A0A5F5PN84 – AHNAK nucleoprotein 2, Equus caballus

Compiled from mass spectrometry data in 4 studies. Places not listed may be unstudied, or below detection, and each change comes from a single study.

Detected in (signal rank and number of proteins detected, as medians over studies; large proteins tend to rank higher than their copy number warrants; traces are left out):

superficial digital flexor tendon [no. 190 of 4600 (1 study)]
deep digital flexor tendon [no. 230 of 3900 (1 study)]
common digital extensor tendon [no. 230 of 3800 (1 study)]
endometrium [no. 480 of 2000 (1 study)]
articular cartilage [no. 610 of 3000 (1 study)]
dental pulp [no. 500 of 880 (1 study)]